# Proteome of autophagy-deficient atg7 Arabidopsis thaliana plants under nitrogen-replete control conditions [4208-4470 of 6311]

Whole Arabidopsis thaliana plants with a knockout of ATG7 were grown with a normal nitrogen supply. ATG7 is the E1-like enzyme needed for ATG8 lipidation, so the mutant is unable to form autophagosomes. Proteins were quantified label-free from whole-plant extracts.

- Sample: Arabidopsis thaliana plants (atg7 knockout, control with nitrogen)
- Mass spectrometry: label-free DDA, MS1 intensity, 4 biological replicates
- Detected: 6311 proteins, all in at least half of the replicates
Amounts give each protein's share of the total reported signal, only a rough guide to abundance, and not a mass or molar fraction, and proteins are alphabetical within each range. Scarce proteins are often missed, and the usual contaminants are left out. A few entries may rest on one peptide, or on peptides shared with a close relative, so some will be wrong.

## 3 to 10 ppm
- ACBP1 (Acyl-CoA-binding domain-containing protein 1) [Q9SM23]
- ACP3 (Acyl carrier protein 3, chloroplastic) [P25702]
- AFB3 (Protein AUXIN SIGNALING F-BOX 3) [Q9LPW7]
- AGAL2 (Alpha-galactosidase 2) [Q8RX86]
- AGD12 (ADP-ribosylation factor GTPase-activating protein AGD12) [Q9FVJ3]
- AHA11 (ATPase 11, plasma membrane-type) [Q9LV11]
- AIR9 (187-kDa microtubule-associated protein AIR9) [F4IIU4]
- ALA7 (Probable phospholipid-transporting ATPase 7) [Q9LVK9]
- At1g02335 (Germin-like protein subfamily 2 member 2) [Q9FZ27]
- AT1G04130.1 (tetratricopeptide repeat 2)
- At1g05270 ((thale cress) hypothetical protein) [AT1G05270]
- At1g06640 (1-aminocyclopropane-1-carboxylate oxidase homolog 2) [Q9C5K7]
- At1g07310 (Calcium-dependent lipid-binding (CaLB domain) family protein) [AT1G07310]
- At1g16270 (B4 Raf-like protein kinase) [AT1G16270]
- AT1G17210.1 (IAP-like protein 1, ARABIDOPSIS IAP-LIKE PROTEIN)
- At1g18250 (Thaumatin-like protein) [P50699]
- AT1G19140.2
- At1g19530 (RGA Target 1) [AT1G19530]
- At1g19690 (At1g19690) [AT1G19690]
- At1g20970 (Calponin-like domain protein) [AT1G20970]
- At1g22280 (Probable protein phosphatase 2C 9) [Q9LME4]
- At1g26300 (BSD domain-containing protein) [AT1G26300]
- At1g27150 (T7N9.21) [AT1G27150]
- At1g27752 (Ubiquitin system component Cue protein) [AT1G27752]
- At1g28580 (GDSL esterase/lipase At1g28580) [Q9FXJ2]
- At1g30720 (Berberine bridge enzyme-like 10) [Q9SA87]
- AT1G49400.1 (embryo defective 1129)
- AT1G50520.1 (cytochrome P450, family 705, subfamily A, polypeptide 27)
- At1g52510 ((thale cress) hypothetical protein) [AT1G52510]
- At1g55160 (WAS/WASL-interacting family protein) [AT1G55160]
- At1g55265 (Uncharacterized protein) [AT1G55265]
- At1g61900 (Uncharacterized GPI-anchored protein At1g61900) [Q8GUI4]
- At1g71500 (PhotoSystem B protein 33, Light-harvesting-like 8) [AT1G71500]
- At1g72170 (MICOS complex subunit Mic10) [AT1G72170]
- At1g75140 (Uncharacterized membrane protein At1g75140) [Q9FRK5]
- At1g75220 (Sugar transporter ERD6-like 6) [Q9FRL3]
- AT1G75388.1 (conserved peptide upstream open reading frame 5)
- At1g77520 (At1g77520) [AT1G77520]
- AT2G04280.1 (At2g04280)
- At2g10950 (BSD domain-containing protein) [AT2G10950]
- At2g16930 (50S ribosomal protein L27) [AT2G16930]
- At2g25355 (Ribosomal RNA-processing protein 40) [AT2G25355]
- At2g25430 (Putative clathrin assembly protein At2g25430) [Q8LF20]
- At2g26340 (Expressed protein) [AT2G26340]
- At2g27010 (cytochrome P450, family 705, subfamily A, polypeptide 9) [AT2G27010]
- At2g30170 (Probable protein phosphatase 2C 26) [O64730]
- At2g32380 (At2g32380) [AT2G32380]
- At2g33630 (3-beta hydroxysteroid dehydrogenase/isomerase domain-containing protein) [AT2G33630]
- At2g34050 (ATP synthase mitochondrial F1 complex assembly factor 1) [AT2G34050]
- At2g35820 (Uncharacterized protein At2g35820) [AT2G35820]
- At2g35830 (AT2G35830 protein) [AT2G35830]
- At2g42320 (Uncharacterized protein At2g42320) [AT2G42320]
- At2g43180 (Phosphoenolpyruvate carboxylase family protein) [AT2G43180]
- AT2G46890 (Oxidoreductase)
- AT2S1 (2S seed storage protein 1) [P15457]
- At3g02220 (Small acidic-like protein) [AT3G02220]
- At3g02710 (ARM repeat superfamily protein) [AT3G02710]
- At3g04490 (Exportin-4) [AT3G04490]
- At3g04820 (Pseudouridine synthase family protein) [AT3G04820]
- At3g07180 (GPI transamidase component PIG-S-like protein) [AT3G07180]
- At3g08680 (Probable inactive receptor kinase At3g08680) [Q9C9Y8]
- At3g10250 (Histidine-tRNA ligase) [AT3G10250]
- AT3G13200.1 (EMBRYO DEFECTIVE 2769)
- AT3G15480.1
- At3g15680 (At3g15680) [AT3G15680]
- At3g17780 (Endoplasmic reticulum transmembrane protein) [AT3G17780]
- At3g18295 ((thale cress) hypothetical protein) [AT3G18295]
- At3g19120 (AT3g19120/MVI11_3) [AT3G19120]
- At3g20920 (Translocation protein SEC62) [AT3G20920]
- At3g21530 (DNAse I-like superfamily protein) [AT3G21530]
- At3g23450 (Uncharacterized protein At3g23450) [AT3G23450]
- At3g23540 (Serine aminopeptidase S33 domain-containing protein) [AT3G23540]
- AT3G24200.2
- At3g26380 (Alpha-galactosidase) [AT3G26380]
- At3g43540 (Initiation factor 4F subunit (DUF1350)) [AT3G43540]
- At3g48140 ((thale cress) hypothetical protein) [AT3G48140]
- AT3G49490.1
- At3g49725 (GTP-binding protein At3g49725, chloroplastic) [Q0WTB4]
- At3g57790 (Polygalacturonase Clade F 8) [AT3G57790]
- At3g57990 (Uncharacterized protein) [AT3G57990]
- At3g58530 (F-box protein At3g58530) [Q8LB33]
- At3g58640 (non-specific serine/threonine protein kinase) [AT3G58640]
- AT3G59820.2 (leucine zipper-EF-hand-containing transmembrane protein 1)
- AT3G59870.1
- At3g60510 (3-hydroxyisobutyryl-CoA hydrolase-like protein 1, mitochondrial) [Q5XF59]
- At4g00231 (maternal effect embryo arrest 50) [AT4G00231]
- At4g03150 (Uncharacterized protein) [AT4G03150]
- At4g04940 (Transducin family protein / WD-40 repeat family protein) [AT4G04940]
- At4g08350 (Putative transcription elongation factor SPT5 homolog 1) [Q9STN3]
- At4g13730 (Ypt/Rab-GAP domain of gyp1p superfamily protein) [AT4G13730]
- AT4G17140.3
- At4g20840 (Berberine bridge enzyme-like 21) [Q9SVG3]
- At4g22000 ((thale cress) hypothetical protein) [AT4G22000]
- At4g23590 (Probable aminotransferase TAT4) [Q8VYP2]
- At4g25870 (At4g25870) [AT4G25870]
- At4g27740 (Protein yippee-like At4g27740) [Q2V3E2]
- AT4G29520.1 (Sensitive to Salt1)
- AT4G38350.2 (Niemann-Pick disease type C1-2)
- At4g39680 (SAP domain-containing protein) [AT4G39680]
- At4g39830 (Cupredoxin superfamily protein) [AT4G39830]
- At4g39880 (Large ribosomal subunit protein uL23m) [AT4G39880]
- AT5G05520.1
- AT5G08450.2 (Histone Deacetylation Complex 1, RXT3-like)
- At5g09315 (At5g09320) [AT5G09315]
- At5g14120 ((thale cress) hypothetical protein) [AT5G14120]
- At5g15910 (NAD(P)-binding Rossmann-fold superfamily protein) [AT5G15910]
- AT5G16550.1 (LDAP Interacting Protein)
- At5g16590 (Probable inactive receptor kinase At5g16590) [Q9FMD7]
- AT5G16660.1
- At5g20600 (AT5g20600/F7C8_190) [AT5G20600]
- At5g22620 (Probable 2-carboxy-D-arabinitol-1-phosphatase) [Q9FNJ9]
- At5g24460 (Uncharacterized protein) [AT5G24460]
- At5g27560 (DUF1995 domain protein, putative (DUF1995)) [AT5G27560]
- AT5G40490.1 (RNA-binding glycine-rich protein D5)
- At5g40690 (AT5G40690 protein) [AT5G40690]
- At5g42100 (Glucan endo-1,3-beta-glucosidase 10) [Q9FHX5]
- AT5G47340.1
- AT5G54870.1
- At5g58200 (Phosphoesterase) [AT5G58200]
- At5g59730 (exocyst subunit exo70 family protein H7) [AT5G59730]
- At5g59870 (Probable histone H2A.7) [Q9FJE8]
- At5g60530 (Late embryogenesis abundant (LEA) protein-like protein) [AT5G60530]
- At5g62290 (Chloride conductance regulatory protein ICln) [Q9LVA7]
- At5g67130 (PI-PLC X domain-containing protein At5g67130) [Q93XX5]
- At5g67220 (tRNA-dihydrouridine(16/17) synthase [NAD(P)(+)]) [AT5G67220]
- ATAB2 (Protein TAB2 homolog, chloroplastic) [Q9SFB3]
- ATG4B (Cysteine protease ATG4b) [Q9M1Y0]
- ATXR3 (Histone-lysine N-methyltransferase ATXR3) [O23372]
- AXR4 (Protein AUXIN RESPONSE 4) [Q9FZ33]
- BAG4 (BAG family molecular chaperone regulator 4) [Q8RX71]
- BGAL10 (Beta-galactosidase 10) [Q9FN08]
- BHLH78 (Transcription factor bHLH78) [Q9FJL4]
- BOLA1 (Protein BOLA1, chloroplastic) [Q682I1]
- BXL5 (Probable beta-D-xylosidase 5) [Q9LJN4]
- CAMTA3 (Calmodulin-binding transcription activator 3) [Q8GSA7]
- CB5LP (Cytochrome B5-like protein) [O22704]
- CBC2 (Serine/threonine-protein kinase 52) [Q9FGB1]
- CDKB1-2 (Cyclin-dependent kinase B1-2) [Q2V419]
- CHS (Chalcone synthase) [P13114]
- CKA3 (Casein kinase II subunit alpha-3) [O64817]
- CML23 (Probable calcium-binding protein CML23) [Q9C8Y1]
- CPK1 (Calcium-dependent protein kinase 1) [Q06850]
- CPK9 (Calcium-dependent protein kinase 9) [Q38868]
- CYP71A20 (Cytochrome P450 71A20) [Q9T0K2]
- DBP (Remorin) [O80837]
- DCAF1 (DDB1- and CUL4-associated factor homolog 1) [Q9M086]
- DIR14 (Dirigent protein 14) [Q9T019]
- DVR (Divinyl chlorophyllide a 8-vinyl-reductase, chloroplastic) [Q1H537]
- ECA1 (Calcium-transporting ATPase 1, endoplasmic reticulum-type) [P92939]
- ELP5 (Elongator complex protein 5) [F4IQJ2]
- ENODL17 (Early nodulin-like protein 17) [Q39131]
- ERABP1 (Auxin-binding protein 1) [P33487]
- EYA (Protein phosphatase EYA) [O82162]
- FAR1 (Fatty acyl-CoA reductase 1) [Q39152]
- FAX2 (Protein FATTY ACID EXPORT 2, chloroplastic) [Q94A32]
- FTSH3 (ATP-dependent zinc metalloprotease FTSH 3, mitochondrial) [Q84WU8]
- FTSH4 (ATP-dependent zinc metalloprotease FTSH 4, mitochondrial) [O80983]
- FUT10 (Putative fucosyltransferase 10) [Q9SJP6]
- GAE6 (UDP-glucuronate 4-epimerase 6) [Q9LIS3]
- GALAK (Galacturonokinase) [Q8VYG2]
- GET3D (ATPase GET3D, chloroplastic) [Q6DYE4]
- GLB3 (Two-on-two hemoglobin-3) [Q67XG0]
- GLUTRBP (Glutamyl-tRNA reductase-binding protein, chloroplastic) [Q9LU39]
- HCC1 (Protein SCO1 homolog 1, mitochondrial) [Q8VYP0]
- HSP70-8 (Heat shock 70 kDa protein 8) [Q9SKY8]
- HTD1 (Protein HEAT STRESS TOLERANT DWD 1) [Q9ZUN8]
- HTR4 (Histone H3.3) [P59169]
- IMPA9 (Importin subunit alpha-9) [F4KF65]
- IQD2 (Protein IQ-DOMAIN 2) [Q93ZH7]
- JAL23 (Jacalin-related lectin 23) [O80948]
- KIN14B (Kinesin-like protein KIN-14B) [Q9FKP4]
- KIWI (RNA polymerase II transcriptional coactivator KIWI) [O65154]
- KOR (Endoglucanase 25) [Q38890]
- LARP1C (La-related protein 1C) [Q94K80]
- LHCB2.1 (Chlorophyll a-b binding protein 2.1, chloroplastic) [Q9SHR7]
- LIG4 (DNA ligase 4) [Q9LL84]
- LSM1A (Sm-like protein LSM1A) [Q945P8]
- MAN6 (Mannan endo-1,4-beta-mannosidase 6) [Q9LZV3]
- ML5 (Protein MEI2-like 5) [Q8VWF5]
- MLO2 (MLO-like protein 2) [Q9SXB6]
- MORF1 (Multiple organellar RNA editing factor 1, mitochondrial) [O49429]
- MPK8 (Mitogen-activated protein kinase 8) [Q9LM33]
- MSRA3 (Peptide methionine sulfoxide reductase A3) [Q9LY14]
- MTX1 (Mitochondrial outer membrane import complex protein METAXIN) [O64471]
- NADP-ME1 (NADP-dependent malic enzyme 1) [O82191]
- NDB2 (External alternative NAD(P)H-ubiquinone oxidoreductase B2, mitochondrial) [Q94BV7]
- NDC1 (Alternative NAD(P)H-ubiquinone oxidoreductase C1, chloroplastic/mitochondrial) [Q8GXR9]
- NFD3 (Small ribosomal subunit protein uS11m) [Q8VZT8]
- NIH (DExH-box ATP-dependent RNA helicase DExH2) [F4IDQ6]
- NOP2C (rRNA (cytosine-C(5))-methyltransferase NOP2C) [Q84MA1]
- NUDT14 (Nudix hydrolase 14, chloroplastic) [Q9SZ63]
- P4H4 (Probable prolyl 4-hydroxylase 4) [Q8LAN3]
- PABN2 (Polyadenylate-binding protein 2) [Q9FJN9]
- PAH2 (Phosphatidate phosphatase PAH2) [Q9FMN2]
- PAL4 (Phenylalanine ammonia-lyase 4) [Q9SS45]
- PDS5C (Sister chromatid cohesion protein PDS5 homolog C) [Q8GUP3]
- PER51 (Peroxidase 51) [Q9SZE7]
- PER8 (Peroxidase 8) [Q9LNL0]
- PES (Pescadillo homolog) [Q9LYK7]
- PETJ (Cytochrome c6, chloroplastic) [Q93VA3]
- PGDH3 (D-3-phosphoglycerate dehydrogenase 3, chloroplastic) [Q9LT69]
- PGR5 (Protein PROTON GRADIENT REGULATION 5, chloroplastic) [Q9SL05]
- PIRL4 (Plant intracellular Ras-group-related LRR protein 4) [Q9SVW8]
- PIS1 (CDP-diacylglycerol--inositol 3-phosphatidyltransferase 1) [Q8LBA6]
- PLC2 (Phosphoinositide phospholipase C 2) [Q39033]
- PLDALPHA2 (Phospholipase D alpha 2) [Q9SSQ9]
- PLP3B (Thioredoxin domain-containing protein PLP3B) [Q8LCV1]
- PLR3 (Probable pinoresinol-lariciresinol reductase 3) [O65679]
- PME25 (Probable pectinesterase/pectinesterase inhibitor 25) [Q94CB1]
- POSF21 (Probable transcription factor PosF21) [Q04088]
- POT4 (Potassium transporter 4) [Q9LD18]
- PP2A3 (Serine/threonine-protein phosphatase PP2A-3 catalytic subunit) [Q07100]
- PPA5 (Soluble inorganic pyrophosphatase 5) [O82597]
- PRA1B4 (PRA1 family protein B4) [O80915]
- PRDA1 (Protein PEP-RELATED DEVELOPMENT ARRESTED 1, chloroplastic) [Q1H5E9]
- PRP4 (Proline-rich protein 4) [Q9T0I5]
- PUB4 (U-box domain-containing protein 4) [O22193]
- PUX7 (Plant UBX domain-containing protein 7) [Q94JZ8]
- RABA1D (Ras-related protein RABA1d) [Q9SN35]
- RAD52-1 (DNA repair RAD52-like protein 1, mitochondrial) [Q9FVV7]
- RBCX2 (Chaperonin-like RbcX protein 2, chloroplastic) [Q8L9X2]
- RGP3 (UDP-arabinopyranose mutase 3) [O22666]
- RLK902 (Probable inactive receptor kinase RLK902) [Q9LVI6]
- RNU1 (U1 small nuclear ribonucleoprotein 70 kDa) [Q42404]
- RPA2B (Replication protein A 32 kDa subunit B) [Q8LFJ8]
- RPI1 (Probable ribose-5-phosphate isomerase 1) [Q9C998]
- RPL2-C (Large ribosomal subunit protein uL2my, C-terminal part) [Q8VZU4]
- RPS2D (Small ribosomal subunit protein uS5w) [Q9SCM3]
- RPS7 (Small ribosomal subunit protein uS7m) [P92557]
- RTNLB6 (Reticulon-like protein B6) [Q6DBN4]
- SBT1.6 (Subtilisin-like protease SBT1.6) [O49607]
- SCL33 (Serine/arginine-rich SC35-like splicing factor SCL33) [Q9SEU4]
- SDE3 (Probable RNA helicase SDE3) [Q8GYD9]
- SDHAF2 (Succinate dehydrogenase assembly factor 2, mitochondrial) [Q9FI44]
- SFR2 (Galactolipid galactosyltransferase SFR2, chloroplastic) [Q93Y07]
- SIP2-1 (Probable aquaporin SIP2-1) [Q9M1K3]
- SKL1 (Probable inactive shikimate kinase like 1, chloroplastic) [Q9LW20]
- SS4 (Probable starch synthase 4, chloroplastic/amyloplastic) [Q0WVX5]
- SSL4 (Protein STRICTOSIDINE SYNTHASE-LIKE 4) [Q9SD07]
- SYP22 (Syntaxin-22) [P93654]
- TFIIS (Transcription elongation factor TFIIS) [Q9ZVH8]
- TIC21 (Protein TIC 21, chloroplastic) [Q9SHU7]
- TIM23-2 (Mitochondrial import inner membrane translocase subunit TIM23-2) [Q38820]
- TMK3 (Receptor-like kinase TMK3) [Q9SIT1]
- TOM6 (Mitochondrial import receptor subunit TOM6 homolog) [Q9XIA7]
- TOM7-1 (Mitochondrial import receptor subunit TOM7-1) [Q9ASY8]
- TPC1 (Two pore calcium channel protein 1) [Q94KI8]
- TPS10 (Probable alpha,alpha-trehalose-phosphate synthase [UDP-forming] 10) [O80738]
- TRX1 (Thioredoxin H1) [P29448]
- TRX9 (Thioredoxin H9) [Q9C9Y6]
- TTG1 (Protein TRANSPARENT TESTA GLABRA 1) [Q9XGN1]
- U2AF35A (Splicing factor U2af small subunit A) [Q9S709]
- UBP1A (Oligouridylate-binding protein 1A) [Q9SYG4]
- UGT73C5 (UDP-glycosyltransferase 73C5) [Q9ZQ94]
- UROS (Uroporphyrinogen-III synthase, chloroplastic) [O48721]
- VAMP713 (Vesicle-associated membrane protein 713) [Q9LFP1]
- VAMP714 (Vesicle-associated membrane protein 714) [Q9FMR5]
- VPS18 (Vacuolar sorting protein 18) [F4IDS7]
- VPS24-1 (Vacuolar protein sorting-associated protein 24 homolog 1) [Q9FFB3]
- VPS3 (Vacuolar sorting protein 3) [F4I312]
- VPS33 (Vacuolar protein-sorting-associated protein 33 homolog) [Q94KJ7]
- WAPL1 (Wings apart-like protein 1) [F4I7C7]
- XRN2 (5'-3' exoribonuclease 2) [Q9FQ02]